== Saccharomyces cerevisiae Homocitrate synthase, mitochondrial (LYS21) ==

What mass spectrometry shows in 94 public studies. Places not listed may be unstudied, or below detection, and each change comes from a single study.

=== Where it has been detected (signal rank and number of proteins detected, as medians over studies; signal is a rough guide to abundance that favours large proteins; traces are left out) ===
  cultured cells	#350 of 2900 (86 studies, middle half 230 to 620)
  colonies	#340 of 2500 (1 study)
  meiotic cells	#1100 of 2600 (1 study)

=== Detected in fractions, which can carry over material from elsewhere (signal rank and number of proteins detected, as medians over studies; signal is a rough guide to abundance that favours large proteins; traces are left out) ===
  cultured cells, nucleus	#210 of 3300 (1 study)
  cultured cells, soluble fraction	#210 of 2200 (4 studies, 90 to 250)
  cultured cells, cytosol	#230 of 2600 (1 study)
  cultured cells, pellet fraction (high molecular weight complexes)	#140 of 830 (1 study)
  cultured cells, insoluble fraction	#270 of 3000 (2 studies, 170 to 380)
  cultured cells, 78,000 g pellet	#380 of 2800 (1 study)
  cultured cells, 24,000 g pellet	#440 of 3400 (1 study)
  cultured cells, 12,000 g pellet	#530 of 3600 (1 study)
  cultured cells, 1,000 g pellet	#570 of 3900 (1 study)
  cultured cells, 3,000 g pellet	#590 of 3900 (1 study)
  cultured cells, chromatin	#640 of 4300 (2 studies, 400 to 880)
  cultured cells, 6,000 g pellet	#680 of 4000 (1 study)

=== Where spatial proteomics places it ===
  nucleus (UniProt gives mitochondrion)	yeast cells

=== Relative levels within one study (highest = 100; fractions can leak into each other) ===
  fractions of cultured cells: cytosol 100, 3,000 g pellet 40, 1,000 g pellet 38, 24,000 g pellet 32, down to 6,000 g pellet 29

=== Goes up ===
  46 °C for 30 min vs 25 °C, in soluble fraction of Saccharomyces cerevisiae cultures: 1.8-fold (n=3)
  tryptophan-lacking vs tryptophan-containing medium, both in hydroxyurea, in ymr1∆ inp53∆ mutant Saccharomyces cerevisiae cells: 1.8-fold (n=3)
  Hsf1 depletion with Msn2/Msn4 deletion vs wild type, at 37 °C for 60 min, in Saccharomyces cerevisiae cells: 1.9-fold (n=3)
  desiccated and rehydrated soluble fraction vs total lysate, in clarified lysate of Saccharomyces cerevisiae BY4742 cells from log-phase culture: 2.1-fold (n=3)

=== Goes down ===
  nitrogen limitation (C/N 50) vs carbon limitation, in Saccharomyces cerevisiae chemostat cultures at dilution rate 0.2 per hour: 1.4-fold (n=2)
  spe1 deletion vs wild type, both under 6 h nitrogen starvation, in Saccharomyces cerevisiae BY4741 yeast cells: 1.6-fold (n=4)

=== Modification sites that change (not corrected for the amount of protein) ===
  S409 phosphorylation (Q12122): 8 days of starvation vs exponential growth, both untreated, in Saccharomyces cerevisiae cells grown in SD medium: quantified only in day 8 untreated (n=3)
  T410 phosphorylation (Q12122): rim15 deletion vs wild type, both treated with rapamycin for 1 h, in Saccharomyces cerevisiae cells grown in synthetic dextrose complete medium: 3.6-fold lower (n=3)
  T410 phosphorylation (Q12122): heat shock vs exponential growth, both untreated, in Saccharomyces cerevisiae cells grown in SD medium: 3-fold higher (n=3)
  T410 phosphorylation (Q12122): starvation vs exponential growth, in Saccharomyces cerevisiae BY4741 cells: 1.7-fold higher (n=2)